Title: SHOC2 (Leucine-rich repeat protein SHOC-2) in Homo sapiens [Q9UQ13] (entries 1 to 235 of 471)

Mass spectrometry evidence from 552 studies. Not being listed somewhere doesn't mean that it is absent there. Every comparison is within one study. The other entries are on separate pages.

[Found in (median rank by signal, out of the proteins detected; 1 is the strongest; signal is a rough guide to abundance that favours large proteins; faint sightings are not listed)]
germinal vesicle oocytes: rank 660 of 6000 (1 study)
oocytes: rank 410 of 1900 (1 study)
2-cell embryo: rank 840 of 6100 (1 study)
NCI-H929 cells: rank 1300 of 8500 (1 study)
blastocyst: rank 1500 of 5800 (1 study)
MDA-MB-231-LM2 cells: rank 1500 of 5600 (1 study)
coronary artery smooth muscle cells: rank 1300 of 4000 (1 study)
WM239A cells: rank 1800 of 7200 (1 study)
MDA-MB-415 cells: rank 1400 of 4000 (1 study)
iPSC-derived neurons: rank 1900 of 6900 (5 studies, 1700 to 3300)
GSC456 glioblastoma stem cells: rank 2000 of 7000 (1 study)
JeKo-1 cells: rank 1800 of 5500 (1 study)
blood outgrowth endothelial cells: rank 2300 of 8300 (1 study)
AML cells: rank 1900 of 5700 (3 studies, 1000 to 3000)
lung endothelial cells: rank 2300 of 8500 (1 study)
kidney endothelial cells: rank 2400 of 8500 (1 study)
liver endothelial cells: rank 2400 of 8400 (1 study)
IMR-90 cells: rank 2300 of 7500 (1 study)
skin organoid epidermis: rank 2300 of 7100 (1 study)
OCI-AML3 cells: rank 1800 of 4300 (3 studies, 1600 to 2400)
mesenchymal stem cells: rank 2300 of 6900 (2 studies, 2200 to 2400)
articular chondrocytes: rank 2300 of 7200 (1 study)
skin fibroblasts: rank 1900 of 5000 (4 studies, 1400 to 4300)
U1 cells (Homo sapiens with Human immunodeficiency virus 1): rank 2200 of 6400 (1 study)
naive T cells: rank 2000 of 5400 (1 study)
iPSC-derived macrophages: rank 2400 of 7200 (2 studies, 2200 to 2500)
SaOS-2 cells: rank 2300 of 7000 (1 study)
Flp-In T-REx 293 cells: rank 2500 of 8300 (1 study)
NIH:OVCAR-3 cells: rank 2000 of 4900 (1 study)
cardiac endothelial cells: rank 2600 of 8400 (1 study)
osteoblasts: rank 2400 of 7100 (1 study)
ML-2 cells: rank 2200 of 5800 (1 study)
brain endothelial cells: rank 2600 of 8500 (1 study)
Ramos cells: rank 2100 of 5500 (4 studies, 1800 to 4400)
T47D cells: rank 2100 of 5200 (6 studies, 680 to 3000)
COR-L24 cells: rank 2700 of 8500 (1 study)
TT cells: rank 2600 of 8100 (1 study)
Mast97 cells: rank 2700 of 8700 (1 study)
neutrophils: rank 1800 of 3900 (2 studies, 1800 to 1900)
aortic endothelial cells: rank 2700 of 8600 (1 study)
T-ALL cells: rank 2600 of 7500 (1 study)
iPSC-derived endothelial cells: rank 2400 of 6700 (1 study)
SK-BR-3 cells: rank 2200 of 5600 (1 study)
iPSC-derived dopaminergic neurons: rank 2800 of 8800 (1 study)
adipose-derived stem cells: rank 1700 of 3100 (1 study)
dermal fibroblasts: rank 2300 of 5800 (6 studies, 1500 to 4500)
MV4-11 cells: rank 2600 of 7000 (4 studies, 1900 to 3000)
organotypic epidermis: rank 2500 of 6700 (1 study)
IGROV1 cells: rank 2200 of 5200 (1 study)
hTERT RPE-1 cells: rank 2600 of 7100 (3 studies, 2000 to 2700)
blood platelets: rank 1900 of 3700 (2 studies, 1500 to 2200)
MRC-5 cells: rank 2100 of 4700 (2 studies, 1200 to 3000)
OCI-AML2 cells: rank 2300 of 5200 (2 studies, 2000 to 2500)
medulloblastoma: rank 2800 of 8200 (1 study)
NB4 cells: rank 2200 of 4900 (2 studies, 2000 to 2400)
pelvis bone marrow: rank 2300 of 5500 (1 study)
medulloblastoma tumor: rank 2900 of 8300 (1 study)
mammary epithelial and breast cancer cell lines: rank 2100 of 4300 (1 study)
bone marrow mesenchymal progenitor cells: rank 1900 of 3500 (1 study)
iPSC-derived neural cells: rank 2900 of 8300 (1 study)
kidney tubular epithelial cells: rank 3000 of 9200 (1 study)
memory T cells: rank 2400 of 5500 (1 study)
KYSE-270 cells: rank 2900 of 8300 (1 study)
SEM cells: rank 2900 of 8100 (1 study)
OCI-AML5 cells: rank 2500 of 5900 (1 study)
cardiac fibroblasts: rank 2100 of 3900 (1 study)
lentoid bodies: rank 3100 of 8700 (1 study)
prefrontal cortex: rank 3100 of 8500 (1 study)
induced neurons: rank 2700 of 6700 (4 studies, 1900 to 5000)
HFE145 cells: rank 1600 of 2400 (1 study)
OVCAR-8 cells: rank 2700 of 6600 (1 study)
OCI-Ly1 cells: rank 3000 of 7900 (1 study)
bone marrow stromal stem cells: rank 2000 of 3700 (1 study)
OVSAHO cells: rank 2400 of 5000 (1 study)
MAST109 cells: rank 3100 of 8700 (1 study)
Mono-Mac-6 cells: rank 2600 of 6000 (1 study)
CD4+ T cells: rank 3000 of 7700 (2 studies, 2300 to 3600)
endothelial colony forming cells: rank 3100 of 8300 (1 study)
cultured breast cell line: rank 2900 of 6900 (1 study)
THP-1 cells: rank 2700 of 6000 (11 studies, middle half 2300 to 2800)
giant cell tumor of bone cells: rank 2900 of 7000 (1 study)
vertebra bone marrow: rank 2500 of 5400 (1 study)
peripheral blood mononuclear cells: rank 2700 of 6100 (4 studies, 1800 to 3400)
dentate gyrus: rank 2400 of 4900 (1 study)
THP-1 cells (Homo sapiens with Semliki Forest virus): rank 2400 of 4900 (1 study)
HUVEC: rank 2800 of 6500 (5 studies, 2500 to 3700)
DU145 cells: rank 2700 of 6000 (1 study)
placenta barrier model: rank 2900 of 7000 (1 study)
JJN-3 cells: rank 3200 of 8400 (1 study)
Kasumi-1 cells: rank 2400 of 4500 (3 studies, 2000 to 2900)
intestinal epithelial cell monolayers: rank 2600 of 5500 (1 study)
cervical squamous cell carcinoma cells: rank 2800 of 6300 (1 study)
EOL-1 cells: rank 2700 of 5900 (1 study)
platelets: rank 2100 of 3500 (3 studies, 1700 to 2100)
1321N1 cells: rank 3700 of 11000 (1 study)
ARPE-19 cells: rank 3200 of 8300 (1 study)
renal proximal tubular epithelial cells: rank 3100 of 7500 (1 study)
HL-60 cells: rank 2700 of 5500 (4 studies, 1800 to 3600)
renal proximal tubular epithelial cells (Homo sapiens with BK polyomavirus): rank 3100 of 7500 (1 study)
glioblastoma cells: rank 3400 of 8700 (2 studies, 3300 to 3400)
92-1 cells: rank 2000 of 2900 (1 study)
RS4;11 cells: rank 2800 of 5800 (1 study)
blood neutrophils: rank 2300 of 4100 (5 studies, 2300 to 2500)
microglia: rank 3100 of 7200 (1 study)
A549-hACE2 cells (Homo sapiens with Severe acute respiratory syndrome coronavirus 2): rank 3000 of 6700 (1 study)
intermediate monocytes: rank 2300 of 4100 (1 study)
bone marrow mesenchymal stem cells: rank 2700 of 5500 (2 studies)
lymphoma cell lines: rank 3500 of 9100 (1 study)
HEK293T cells: rank 3000 of 6700 (24 studies, middle half 2500 to 3500)
A549-hACE2 cells: rank 3000 of 6700 (1 study)
NALM-6 cells: rank 3300 of 8100 (1 study)
KM12SM cells: rank 3000 of 6700 (1 study)
SK-OV-3 cells: rank 2600 of 4900 (2 studies, 2000 to 3100)
low-density neutrophils: rank 2100 of 3100 (1 study)
U937 cells: rank 2700 of 5400 (6 studies, 1700 to 3400)
left ventricle: rank 3100 of 6700 (2 studies, 2600 to 3500)
UPMD2 cells: rank 2100 of 3200 (1 study)
TEX cells: rank 3100 of 6800 (1 study)
brain: rank 2600 of 4700 (3 studies, 2500 to 4200)
A375 cells: rank 3400 of 8000 (5 studies, 2400 to 5200)
dermal microvascular endothelial cells: rank 3000 of 6500 (1 study)
SET-2 cells: rank 2900 of 5900 (1 study)
fibroblasts: rank 2900 of 6000 (4 studies, 2400 to 4000)
ES-2 cells: rank 2600 of 4800 (1 study)
KM12 cells: rank 3100 of 6700 (1 study)
U2OS cells: rank 3200 of 7000 (10 studies, middle half 3000 to 3900)
glioma stem cells: rank 3500 of 8500 (2 studies, 2700 to 4400)
urothelial cells: rank 3300 of 7500 (1 study)
A549-ACE2 cells (Homo sapiens with Severe acute respiratory syndrome coronavirus 2): rank 2900 of 5700 (2 studies, 2700 to 3100)
SK-N-BE(2) cells: rank 3100 of 6600 (2 studies, 2400 to 3800)
iPSC-derived astrocytes (Homo sapiens with JC polyomavirus): rank 3300 of 7600 (1 study)
dental pulp stem cells: rank 2500 of 4400 (1 study)
RC-K8 cells: rank 3400 of 7800 (1 study)
SUM159PT cells: rank 3100 of 6400 (3 studies, 1700 to 3700)
HFFF-TERT fibroblasts (Homo sapiens with human cytomegalovirus): rank 2900 of 5800 (1 study)
SCaBER cells: rank 2800 of 5400 (1 study)
Ishikawa cells: rank 3200 of 6800 (1 study)
Panc-1 cells: rank 3100 of 6600 (5 studies, 3100 to 4300)
UT-7 cells: rank 3000 of 5900 (1 study)
cerebral cortex: rank 2900 of 5600 (3 studies, 2800 to 3600)
testis: rank 2900 of 5700 (1 study)
A549-ACE2 cells: rank 2900 of 5700 (2 studies, 2600 to 3300)
SKM-1 cells: rank 3000 of 6000 (1 study)
KCNR cells: rank 3600 of 8700 (1 study)
HaCaT cells: rank 3700 of 9000 (2 studies, 3000 to 4500)
HT-1080 cells: rank 3600 of 8200 (3 studies, 3300 to 3600)
ovarian clear cell carcinoma cells: rank 3100 of 6100 (1 study)
neural progenitor cells: rank 3400 of 7500 (2 studies, 2700 to 4200)
colorectal tumor: rank 3500 of 8000 (2 studies, 3400 to 3700)
CD34+ hematopoietic stem/progenitor cells: rank 3300 of 7000 (1 study)
Flp-In 293 cells: rank 3500 of 7700 (1 study)
PSN1 cells: rank 3700 of 8900 (1 study)
SD-1 cells: rank 3000 of 5700 (1 study)
skeletal muscle: rank 2800 of 4900 (2 studies, 2400 to 3200)
BT-474 cells: rank 3100 of 6100 (3 studies, 2000 to 4000)
HT-29 cells: rank 3600 of 8300 (4 studies, 2800 to 4300)
MRC-5 cells (Homo sapiens with Simian adenovirus Y25 with Severe acute respiratory syndrome coronavirus 2): rank 3100 of 5900 (1 study)
MOLM-13 cells: rank 3100 of 5800 (3 studies, 1500 to 3100)
lung tumor: rank 3200 of 6600 (3 studies, 3000 to 4400)
peripheral blood AML blasts: rank 3000 of 5500 (1 study)
peripheral blood leukemia cells: rank 3000 of 5600 (3 studies, 2800 to 3000)
HPAF-II cells: rank 2800 of 4900 (1 study)
urothelial cells (Homo sapiens with BK polyomavirus): rank 3500 of 7500 (1 study)
cultured cancer cells: rank 3700 of 8300 (1 study)
white matter: rank 3300 of 6900 (1 study)
LM2 cells: rank 3500 of 7400 (1 study)
MDA-MB-468 cells: rank 3700 of 8200 (2 studies, 2000 to 5300)
D283 Med cells: rank 3900 of 9600 (1 study)
MM6 cells: rank 3100 of 5900 (1 study)
MDA-MB-231 cells: rank 3300 of 6500 (12 studies, middle half 2600 to 4100)
HMC3 cells: rank 3600 of 8100 (2 studies, 3500 to 3700)
A-498 cells: rank 3500 of 7400 (1 study)
SIG-M5 cells: rank 3100 of 5800 (1 study)
HEK293 cells: rank 3400 of 7100 (28 studies, middle half 3000 to 3800)
KM12C cells: rank 3400 of 6800 (1 study)
ME-1 cells: rank 3100 of 5800 (1 study)
tonsil: rank 2900 of 5000 (1 study)
osteosarcoma cells: rank 3400 of 7100 (1 study)
SK-MEL-239 cells: rank 2800 of 4700 (1 study)
BT-549 cells: rank 3500 of 7200 (2 studies, 3400 to 3600)
22Rv1 cells: rank 3400 of 6700 (3 studies, 3100 to 3900)
Ewing sarcoma xenograft tumors (Homo sapiens with Mus musculus): rank 3100 of 5600 (1 study)
leukemic stem/progenitor cells: rank 3700 of 7800 (1 study)
lung: rank 3900 of 8800 (3 studies, 3200 to 4500)
SW620 cells: rank 3500 of 7200 (2 studies, 2400 to 4600)
SH-SY5Y cells: rank 3600 of 7500 (11 studies, middle half 3100 to 3800)
brain microvascular endothelial cells: rank 3400 of 6500 (2 studies, 3100 to 3700)
HEL92.1.7 cells: rank 3200 of 5800 (1 study)
DLD-1 cells: rank 4000 of 9300 (2 studies, 3400 to 4600)
substantia nigra: rank 3000 of 5200 (1 study)
skin: rank 2900 of 4700 (1 study)
skull bone marrow: rank 2800 of 4300 (1 study)
synovial fibroblasts: rank 3200 of 6000 (1 study)
mobilized peripheral blood CD34+ cells: rank 3800 of 8300 (1 study)
CD4+CCR6+ T cells: rank 3000 of 5000 (1 study)
HCT116 cells: rank 3500 of 6700 (17 studies, middle half 2900 to 4300)
OVCAR-3 cells: rank 3900 of 8700 (2 studies, 2900 to 4900)
bone marrow mesenchymal stromal cells: rank 3200 of 5800 (1 study)
Jurkat cells: rank 3700 of 7500 (7 studies, 2800 to 4900)
iPSC-derived cardioids: rank 2900 of 4600 (1 study)
LNCaP cells: rank 3400 of 6400 (4 studies, 2700 to 4900)
T cells: rank 3000 of 5100 (1 study)
mature monocyte-derived dendritic cells (Homo sapiens with human herpesvirus 2): rank 2600 of 3800 (1 study)
A549 cells: rank 3700 of 7400 (16 studies, middle half 3400 to 4100)
OE33 cells: rank 3200 of 5500 (1 study)
AsPC-1 cells: rank 2700 of 4000 (1 study)
293T cells: rank 3700 of 7600 (1 study)
PLB-985 cells: rank 3300 of 5900 (1 study)
SK-N-BE(2)-C cells: rank 3000 of 4700 (1 study)
AC16 cells (Homo sapiens with Severe acute respiratory syndrome coronavirus 2): rank 2900 of 4400 (1 study)
U-87 MG cells: rank 3800 of 7900 (2 studies, 3500 to 4200)
myocardium: rank 3400 of 6000 (1 study)
T-REx-293 cells: rank 3700 of 7100 (2 studies, 3500 to 3900)
293T cells (Homo sapiens with Severe acute respiratory syndrome coronavirus 2): rank 3800 of 7600 (1 study)
hippocampal graft (Homo sapiens with Mus musculus): rank 3800 of 7600 (1 study)
GP2d cells: rank 3600 of 6700 (1 study)
hepatic stellate cells: rank 3500 of 6400 (1 study)
LNCaP AI cells: rank 3600 of 6700 (1 study)
HCC1937 cells: rank 2800 of 4100 (1 study)
esophagus: rank 3400 of 5900 (2 studies, 3000 to 3700)
prostate cancer cells: rank 4300 of 9600 (1 study)
pericytes: rank 3500 of 6500 (1 study)
RCC4 cells: rank 3500 of 6300 (1 study)
cortical organoids: rank 3100 of 4900 (3 studies, 2900 to 4000)
RKO cells: rank 3700 of 7100 (4 studies, 3500 to 4200)
KURAMOCHI cells: rank 3100 of 5100 (1 study)
thoracic aorta: rank 3600 of 6800 (1 study)
OPM-2 cells: rank 4000 of 8100 (1 study)
H4 cells: rank 3200 of 5100 (1 study)
KG-1a cells: rank 3400 of 6000 (1 study)
LS180 cells: rank 4600 of 11000 (1 study)
midbrain organoids: rank 3500 of 6300 (1 study)
iPSC-derived microglia: rank 3700 of 6700 (2 studies, 3400 to 3900)
MUTZ-3 cells: rank 2900 of 4200 (1 study)
HFF-1 cells: rank 3800 of 7200 (2 studies, 3600 to 4000)